Title: Trypanosoma cruzi C4B63_4g92, 19S proteasome non-atpase subunit 8

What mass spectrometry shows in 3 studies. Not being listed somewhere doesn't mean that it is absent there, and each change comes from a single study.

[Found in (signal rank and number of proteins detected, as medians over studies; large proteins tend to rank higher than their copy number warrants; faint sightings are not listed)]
  trypomastigotes | #640 of 2300 (1 study)
  cultured cells (Trypanosoma cruzi with Rattus norvegicus) | #900 of 3100 (1 study)
  cultured cells | #1200 of 3200 (1 study)

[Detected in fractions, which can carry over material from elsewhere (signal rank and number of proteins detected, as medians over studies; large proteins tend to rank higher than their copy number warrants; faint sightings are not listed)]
  cultured cells, soluble fraction | #590 of 2000 (1 study)

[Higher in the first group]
  metacyclic trypomastigotes vs epimastigotes — Trypanosoma cruzi Sylvio X10 metacyclic trypomastigotes purified from culture vs Trypanosoma cruzi Sylvio X10 epimastigotes from axenic culture — 1.4x (n=4)
  amastigotes vs epimastigotes — Trypanosoma cruzi Sylvio X10 amastigotes purified from infected H9-C2 cardiomyocyte cultures vs Trypanosoma cruzi Sylvio X10 epimastigotes from axenic culture — 1.5x (n=4)
  cell-derived trypomastigotes vs epimastigotes — Trypanosoma cruzi Sylvio X10 cell culture-derived trypomastigotes from infected H9-C2 cardiomyocyte cultures vs Trypanosoma cruzi Sylvio X10 epimastigotes from axenic culture — 1.6x (n=4)